## Protein content of a human liver-derived cell line carrying an empty pCDH vector (rows 1–195 of 5853)

These are whole-cell proteins from a human liver-derived cancer cell line that was stably transduced with the empty pCDH lentiviral vector. It served as the control for cells overexpressing the kinase PIM3. Proteins were digested, fractionated at high pH and quantified label-free.

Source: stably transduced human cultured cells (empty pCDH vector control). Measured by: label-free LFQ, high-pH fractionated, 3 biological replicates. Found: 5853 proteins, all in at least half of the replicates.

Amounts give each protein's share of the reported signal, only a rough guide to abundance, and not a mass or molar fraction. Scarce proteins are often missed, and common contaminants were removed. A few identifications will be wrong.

{"Gene": "ACTG1", "Protein id": "P63261", "Share (%)": 1.9}
{"Gene": "HSP90AB1", "Protein id": "P08238", "Share (%)": 1.2}
{"Gene": "EEF1A1/EEF1A1P5", "Protein id": "P68104", "Share (%)": 1.1}
{"Gene": "PGK1", "Protein id": "P00558", "Share (%)": 1}
{"Gene": "GAPDH", "Protein id": "P04406", "Share (%)": 1}
{"Gene": "TUBA1A/TUBA3D/TUBA3C/…", "Protein id": "Q71U36", "Share (%)": 0.96}
{"Gene": "HSPA8", "Protein id": "P11142", "Share (%)": 0.95}
{"Gene": "PKM", "Protein id": "P14618", "Share (%)": 0.94}
{"Gene": "ENO1", "Protein id": "P06733", "Share (%)": 0.76}
{"Gene": "CPS1", "Protein id": "P31327", "Share (%)": 0.76}
{"Gene": "NPM1", "Protein id": "P06748", "Share (%)": 0.76}
{"Gene": "KRT18", "Protein id": "P05783", "Share (%)": 0.75}
{"Gene": "HSPD1", "Protein id": "P10809", "Share (%)": 0.72}
{"Gene": "EEF2", "Protein id": "P13639", "Share (%)": 0.67}
{"Gene": "TUBB4B", "Protein id": "P68371", "Share (%)": 0.65}
{"Gene": "ANXA2/ANXA2P2", "Protein id": "P07355", "Share (%)": 0.62}
{"Gene": "HSPA5", "Protein id": "P11021", "Share (%)": 0.54}
{"Gene": "FASN", "Protein id": "P49327", "Share (%)": 0.51}
{"Gene": "P4HB", "Protein id": "P07237", "Share (%)": 0.5}
{"Gene": "HSP90B1", "Protein id": "P14625", "Share (%)": 0.5}
{"Gene": "CFL1", "Protein id": "P23528", "Share (%)": 0.45}
{"Gene": "CAP1", "Protein id": "Q01518", "Share (%)": 0.44}
{"Gene": "HNRNPA2B1", "Protein id": "P22626", "Share (%)": 0.43}
{"Gene": "H2BC13/H2BC14/H2BC15/…", "Protein id": "Q99880", "Share (%)": 0.42}
{"Gene": "LDHA", "Protein id": "P00338", "Share (%)": 0.41}
{"Gene": "CLTC", "Protein id": "Q00610", "Share (%)": 0.4}
{"Gene": "PPIA", "Protein id": "P62937", "Share (%)": 0.4}
{"Gene": "PDIA3", "Protein id": "P30101", "Share (%)": 0.39}
{"Gene": "ALDOA", "Protein id": "P04075", "Share (%)": 0.39}
{"Gene": "VCP", "Protein id": "P55072", "Share (%)": 0.38}
{"Gene": "TPI1", "Protein id": "P60174", "Share (%)": 0.37}
{"Gene": "GSTP1", "Protein id": "P09211", "Share (%)": 0.36}
{"Gene": "PRDX1", "Protein id": "Q06830", "Share (%)": 0.36}
{"Gene": "ATP5F1B", "Protein id": "P06576", "Share (%)": 0.35}
{"Gene": "MYH9", "Protein id": "P35579", "Share (%)": 0.33}
{"Gene": "ALDH1A1", "Protein id": "P00352", "Share (%)": 0.32}
{"Gene": "EEF1G", "Protein id": "P26641", "Share (%)": 0.31}
{"Gene": "HNRNPK", "Protein id": "P61978", "Share (%)": 0.31}
{"Gene": "H2AC14/H2AC12/H2AJ/…", "Protein id": "Q99878", "Share (%)": 0.3}
{"Gene": "YWHAZ", "Protein id": "P63104", "Share (%)": 0.3}
{"Gene": "SPTAN1", "Protein id": "Q13813", "Share (%)": 0.29}
{"Gene": "PDIA4", "Protein id": "P13667", "Share (%)": 0.29}
{"Gene": "HSPA9", "Protein id": "P38646", "Share (%)": 0.29}
{"Gene": "EIF4A1", "Protein id": "P60842", "Share (%)": 0.29}
{"Gene": "HNRNPU", "Protein id": "Q00839", "Share (%)": 0.27}
{"Gene": "LRPPRC", "Protein id": "P42704", "Share (%)": 0.27}
{"Gene": "MDH2", "Protein id": "P40926", "Share (%)": 0.27}
{"Gene": "ACTN4", "Protein id": "O43707", "Share (%)": 0.27}
{"Gene": "DYNC1H1", "Protein id": "Q14204", "Share (%)": 0.27}
{"Gene": "YWHAE", "Protein id": "P62258", "Share (%)": 0.27}
{"Gene": "PFN1", "Protein id": "P07737", "Share (%)": 0.26}
{"Gene": "NME2", "Protein id": "P22392", "Share (%)": 0.26}
{"Gene": "HNRNPA1/HNRNPA1L2", "Protein id": "P09651", "Share (%)": 0.26}
{"Gene": "HNRNPH1", "Protein id": "P31943", "Share (%)": 0.26}
{"Gene": "CCT2", "Protein id": "P78371", "Share (%)": 0.26}
{"Gene": "H4C1", "Protein id": "P62805", "Share (%)": 0.26}
{"Gene": "TLN1", "Protein id": "Q9Y490", "Share (%)": 0.26}
{"Gene": "TUBB", "Protein id": "P07437", "Share (%)": 0.25}
{"Gene": "ATIC", "Protein id": "P31939", "Share (%)": 0.25}
{"Gene": "RACK1", "Protein id": "P63244", "Share (%)": 0.25}
{"Gene": "NCL", "Protein id": "P19338", "Share (%)": 0.25}
{"Gene": "SPTBN1", "Protein id": "Q01082", "Share (%)": 0.24}
{"Gene": "PRKDC", "Protein id": "P78527", "Share (%)": 0.24}
{"Gene": "ATP5F1A", "Protein id": "P25705", "Share (%)": 0.24}
{"Gene": "XRCC6", "Protein id": "P12956", "Share (%)": 0.23}
{"Gene": "HYOU1", "Protein id": "Q9Y4L1", "Share (%)": 0.23}
{"Gene": "PPIB", "Protein id": "P23284", "Share (%)": 0.23}
{"Gene": "HNRNPM", "Protein id": "P52272", "Share (%)": 0.22}
{"Gene": "HSP90AA1", "Protein id": "P07900", "Share (%)": 0.22}
{"Gene": "CALR", "Protein id": "P27797", "Share (%)": 0.22}
{"Gene": "HSPA4", "Protein id": "P34932", "Share (%)": 0.22}
{"Gene": "PGAM1", "Protein id": "P18669", "Share (%)": 0.21}
{"Gene": "XRCC5", "Protein id": "P13010", "Share (%)": 0.21}
{"Gene": "LMNA", "Protein id": "P02545", "Share (%)": 0.21}
{"Gene": "PLEC", "Protein id": "Q15149", "Share (%)": 0.2}
{"Gene": "ATP1A1", "Protein id": "P05023", "Share (%)": 0.2}
{"Gene": "CCT3", "Protein id": "P49368", "Share (%)": 0.2}
{"Gene": "RPS27A/UBB/UBC", "Protein id": "P62979", "Share (%)": 0.2}
{"Gene": "ANXA5", "Protein id": "P08758", "Share (%)": 0.19}
{"Gene": "CCT8", "Protein id": "P50990", "Share (%)": 0.19}
{"Gene": "CRYZ", "Protein id": "Q08257", "Share (%)": 0.19}
{"Gene": "CANX", "Protein id": "P27824", "Share (%)": 0.19}
{"Gene": "DHX9", "Protein id": "Q08211", "Share (%)": 0.18}
{"Gene": "CCT4", "Protein id": "P50991", "Share (%)": 0.18}
{"Gene": "GANAB", "Protein id": "Q14697", "Share (%)": 0.18}
{"Gene": "RPSA", "Protein id": "P08865", "Share (%)": 0.18}
{"Gene": "TUFM", "Protein id": "P49411", "Share (%)": 0.18}
{"Gene": "ANXA4", "Protein id": "P09525", "Share (%)": 0.17}
{"Gene": "PDIA6", "Protein id": "Q15084", "Share (%)": 0.17}
{"Gene": "CALM3/CALM2/CALM1", "Protein id": "P0DP25", "Share (%)": 0.17}
{"Gene": "CCT5", "Protein id": "P48643", "Share (%)": 0.17}
{"Gene": "TFRC", "Protein id": "P02786", "Share (%)": 0.17}
{"Gene": "TKT", "Protein id": "P29401", "Share (%)": 0.17}
{"Gene": "ATP2A2", "Protein id": "P16615", "Share (%)": 0.17}
{"Gene": "SSB", "Protein id": "P05455", "Share (%)": 0.17}
{"Gene": "RPLP0/RPLP0P6", "Protein id": "P05388", "Share (%)": 0.17}
{"Gene": "CTPS1", "Protein id": "P17812", "Share (%)": 0.17}
{"Gene": "FLNA", "Protein id": "P21333", "Share (%)": 0.17}
{"Gene": "RPS3", "Protein id": "P23396", "Share (%)": 0.17}
{"Gene": "KPNB1", "Protein id": "Q14974", "Share (%)": 0.16}
{"Gene": "EPRS1", "Protein id": "P07814", "Share (%)": 0.16}
{"Gene": "STIP1", "Protein id": "P31948", "Share (%)": 0.16}
{"Gene": "PGD", "Protein id": "P52209", "Share (%)": 0.16}
{"Gene": "TCP1", "Protein id": "P17987", "Share (%)": 0.16}
{"Gene": "PRKCSH", "Protein id": "P14314", "Share (%)": 0.16}
{"Gene": "RPS4X", "Protein id": "P62701", "Share (%)": 0.16}
{"Gene": "PCBP1", "Protein id": "Q15365", "Share (%)": 0.16}
{"Gene": "UBA1", "Protein id": "P22314", "Share (%)": 0.16}
{"Gene": "RPL12", "Protein id": "P30050", "Share (%)": 0.16}
{"Gene": "DDX17", "Protein id": "Q92841", "Share (%)": 0.15}
{"Gene": "RPS3A", "Protein id": "P61247", "Share (%)": 0.15}
{"Gene": "HNRNPC", "Protein id": "P07910", "Share (%)": 0.15}
{"Gene": "GPI", "Protein id": "P06744", "Share (%)": 0.15}
{"Gene": "CLIC1", "Protein id": "O00299", "Share (%)": 0.15}
{"Gene": "HADHA", "Protein id": "P40939", "Share (%)": 0.15}
{"Gene": "ACTC1/ACTG2/ACTA1/…", "Protein id": "P68032", "Share (%)": 0.15}
{"Gene": "RPL3", "Protein id": "P39023", "Share (%)": 0.15}
{"Gene": "IMPDH2", "Protein id": "P12268", "Share (%)": 0.15}
{"Gene": "CSE1L", "Protein id": "P55060", "Share (%)": 0.15}
{"Gene": "GOT1", "Protein id": "P17174", "Share (%)": 0.15}
{"Gene": "CCT6A", "Protein id": "P40227", "Share (%)": 0.15}
{"Gene": "AHNAK", "Protein id": "Q09666", "Share (%)": 0.15}
{"Gene": "CCT7", "Protein id": "Q99832", "Share (%)": 0.15}
{"Gene": "PRDX6", "Protein id": "P30041", "Share (%)": 0.14}
{"Gene": "AHCY", "Protein id": "P23526", "Share (%)": 0.14}
{"Gene": "HSPA1B/HSPA1A", "Protein id": "P0DMV9", "Share (%)": 0.14}
{"Gene": "HSPE1", "Protein id": "P61604", "Share (%)": 0.14}
{"Gene": "AARS1", "Protein id": "P49588", "Share (%)": 0.14}
{"Gene": "MSN", "Protein id": "P26038", "Share (%)": 0.14}
{"Gene": "ASS1", "Protein id": "P00966", "Share (%)": 0.14}
{"Gene": "AGR2", "Protein id": "O95994", "Share (%)": 0.14}
{"Gene": "CKAP4", "Protein id": "Q07065", "Share (%)": 0.14}
{"Gene": "MTHFD1", "Protein id": "P11586", "Share (%)": 0.14}
{"Gene": "PSMD2", "Protein id": "Q13200", "Share (%)": 0.14}
{"Gene": "AKR1C3", "Protein id": "P42330", "Share (%)": 0.14}
{"Gene": "RPLP2", "Protein id": "P05387", "Share (%)": 0.14}
{"Gene": "IPO5", "Protein id": "O00410", "Share (%)": 0.14}
{"Gene": "YWHAB", "Protein id": "P31946", "Share (%)": 0.13}
{"Gene": "RPS8", "Protein id": "P62241", "Share (%)": 0.13}
{"Gene": "RPN1", "Protein id": "P04843", "Share (%)": 0.13}
{"Gene": "RRBP1", "Protein id": "Q9P2E9", "Share (%)": 0.13}
{"Gene": "PABPC1", "Protein id": "P11940", "Share (%)": 0.13}
{"Gene": "SFPQ", "Protein id": "P23246", "Share (%)": 0.13}
{"Gene": "VCL", "Protein id": "P18206", "Share (%)": 0.13}
{"Gene": "ILF3", "Protein id": "Q12906", "Share (%)": 0.13}
{"Gene": "EIF4G1", "Protein id": "Q04637", "Share (%)": 0.13}
{"Gene": "PA2G4", "Protein id": "Q9UQ80", "Share (%)": 0.13}
{"Gene": "PEBP1", "Protein id": "P30086", "Share (%)": 0.13}
{"Gene": "RPS12", "Protein id": "P25398", "Share (%)": 0.13}
{"Gene": "SND1", "Protein id": "Q7KZF4", "Share (%)": 0.13}
{"Gene": "GCN1", "Protein id": "Q92616", "Share (%)": 0.12}
{"Gene": "RPL6", "Protein id": "Q02878", "Share (%)": 0.12}
{"Gene": "SYNCRIP", "Protein id": "O60506", "Share (%)": 0.12}
{"Gene": "PTBP1", "Protein id": "P26599", "Share (%)": 0.12}
{"Gene": "TPM4", "Protein id": "P67936", "Share (%)": 0.12}
{"Gene": "TMSB10", "Protein id": "P63313", "Share (%)": 0.12}
{"Gene": "HNRNPL", "Protein id": "P14866", "Share (%)": 0.12}
{"Gene": "MARCKS", "Protein id": "P29966", "Share (%)": 0.12}
{"Gene": "PCM1", "Protein id": "Q15154", "Share (%)": 0.12}
{"Gene": "EIF2S3/EIF2S3B", "Protein id": "P41091", "Share (%)": 0.12}
{"Gene": "IDH1", "Protein id": "O75874", "Share (%)": 0.12}
{"Gene": "RAN", "Protein id": "P62826", "Share (%)": 0.12}
{"Gene": "SNRNP200", "Protein id": "O75643", "Share (%)": 0.11}
{"Gene": "GDI2", "Protein id": "P50395", "Share (%)": 0.11}
{"Gene": "SLC25A6", "Protein id": "P12236", "Share (%)": 0.11}
{"Gene": "HNRNPA3", "Protein id": "P51991", "Share (%)": 0.11}
{"Gene": "ALDH2", "Protein id": "P05091", "Share (%)": 0.11}
{"Gene": "COPA", "Protein id": "P53621", "Share (%)": 0.11}
{"Gene": "PPA1", "Protein id": "Q15181", "Share (%)": 0.11}
{"Gene": "TRIM28", "Protein id": "Q13263", "Share (%)": 0.11}
{"Gene": "RPS5", "Protein id": "P46782", "Share (%)": 0.11}
{"Gene": "DDX39B", "Protein id": "Q13838", "Share (%)": 0.11}
{"Gene": "DSP", "Protein id": "P15924", "Share (%)": 0.11}
{"Gene": "MDH1", "Protein id": "P40925", "Share (%)": 0.11}
{"Gene": "EEF1B2", "Protein id": "P24534", "Share (%)": 0.11}
{"Gene": "ACTN1", "Protein id": "P12814", "Share (%)": 0.11}
{"Gene": "PARK7", "Protein id": "Q99497", "Share (%)": 0.11}
{"Gene": "RPL30", "Protein id": "P62888", "Share (%)": 0.11}
{"Gene": "RPL7", "Protein id": "P18124", "Share (%)": 0.11}
{"Gene": "LTA4H", "Protein id": "P09960", "Share (%)": 0.11}
{"Gene": "SET", "Protein id": "Q01105", "Share (%)": 0.11}
{"Gene": "SERBP1", "Protein id": "Q8NC51", "Share (%)": 0.11}
{"Gene": "ANP32A", "Protein id": "P39687", "Share (%)": 0.11}
{"Gene": "DDX21", "Protein id": "Q9NR30", "Share (%)": 0.1}
{"Gene": "YBX1", "Protein id": "P67809", "Share (%)": 0.1}
{"Gene": "EIF5A/EIF5AL1", "Protein id": "P63241", "Share (%)": 0.1}
{"Gene": "MATR3", "Protein id": "P43243", "Share (%)": 0.1}
{"Gene": "RPS7", "Protein id": "P62081", "Share (%)": 0.1}
{"Gene": "HNRNPR", "Protein id": "O43390", "Share (%)": 0.1}
{"Gene": "VDAC1", "Protein id": "P21796", "Share (%)": 0.1}
{"Gene": "RPL13", "Protein id": "P26373", "Share (%)": 0.1}
{"Gene": "RPN2", "Protein id": "P04844", "Share (%)": 0.1}
{"Gene": "RPL4", "Protein id": "P36578", "Share (%)": 0.1}
{"Gene": "KHSRP", "Protein id": "Q92945", "Share (%)": 0.099}
{"Gene": "RAB1A", "Protein id": "P62820", "Share (%)": 0.099}

Cytoskeletal, glycolytic and chaperone proteins lead the list, as expected for cultured cells. Carbamoyl-phosphate synthase 1, a urea-cycle enzyme of hepatocytes, ranks among the most abundant proteins, together with keratin 18 and aldehyde dehydrogenase 1A1, which fits a liver-derived epithelial line.